**Anionic metabolites in blood plasma of young C57BL/6 mice**

Blood plasma from young adult C57BL/6 mice, 7 to 16 weeks old, was deproteinized and profiled by capillary electrophoresis time-of-flight mass spectrometry. This run covers the negatively charged small molecules, such as organic acids and sugar phosphates. Amounts were quantified against internal standards as concentrations.

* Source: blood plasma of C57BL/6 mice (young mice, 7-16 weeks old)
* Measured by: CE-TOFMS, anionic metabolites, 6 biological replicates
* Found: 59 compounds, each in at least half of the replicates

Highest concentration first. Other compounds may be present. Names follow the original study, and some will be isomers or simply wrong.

* Lactic acid
* Pyruvic acid
* 3-Hydroxybutyric acid
* Citric acid
* Glycolic acid
* Malic acid
* Ribulose 5-phosphate
* Uric acid
* Indoxyl sulfate
* 2-Oxoglutaric acid
* Threonic acid
* 5-Oxoproline
* Succinic acid
* Glycerol 3-phosphate
* 4-Methyl-2-oxopentanoic acid
* Isocitric acid
* Lauric acid
* Fumaric acid
* 2-Oxoisovaleric acid
* cis-Aconitic acid
* 2-Hydroxypentanoic acid
* 3-Ureidopropionic acid
* 2-Hydroxybutyric acid
* Phosphoethanolamine
* S-Sulfocysteine
* Hippuric acid
* Nonanoic acid
* Glutaric acid
* Dihydroxyacetone phosphate
* Glucuronic acid
* Homovanillic acid
* Mucic acid
* Ribose 5-phosphate
* Isethionic acid
* Malonic acid
* Glucose 6-phosphate
* Pantothenic acid
* Decanoic acid
* Azelaic acid
* 3-Phosphoglyceric acid
* Octanoic acid [seen in 5 of 6]
* 2-Hydroxyglutaric acid
* N-Acetylaspartic acid
* Phenaceturic acid
* Cholic acid
* N-Acetylglutamic acid
* Phosphoenolpyruvic acid
* 3-Hydroxy-3-methylglutaric acid
* Adipic acid
* N-Acetylphenylalanine
* Sedoheptulose 7-phosphate [seen in 3 of 6]
* trans-Aconitic acid
* N-Acetylleucine [seen in 5 of 6]
* Glucaric acid
* Taurocholic acid [seen in 3 of 6]
* Sebacic acid
* Pimelic acid [seen in 3 of 6]
* Itaconic acid [seen in 4 of 6]
* Citraconic acid

Lactate is by far the most concentrated anion. Pyruvate, 3-hydroxybutyrate and citrate follow, which is typical of circulating energy metabolites. Gut-microbial products such as indoxyl sulfate and hippurate are also measurable, along with branched-chain keto acids from amino acid breakdown.